RHTO_00418 – DNA-directed RNA polymerase subunit, Rhodotorula toruloides

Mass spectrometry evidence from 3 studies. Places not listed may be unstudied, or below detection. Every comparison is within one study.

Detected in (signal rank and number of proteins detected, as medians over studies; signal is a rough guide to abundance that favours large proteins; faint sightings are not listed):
  cultured cells: #1200 of 2400 (2 studies, 890 to 1400)

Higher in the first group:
  120 h stationary phase vs 48 h exponential phase [Rhodotorula toruloides cells grown on xylose in batch bioreactors]: 2-fold (n=3)
  168 h late stationary phase vs 48 h exponential phase [Rhodotorula toruloides cells grown on xylose in batch bioreactors]: 2.3-fold (n=3)

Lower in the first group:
  xylose vs glucose as sole carbon source [Rhodotorula toruloides CBS 14 cells grown in batch bioreactor cultures under nitrogen limitation]: 2.1-fold (n=3)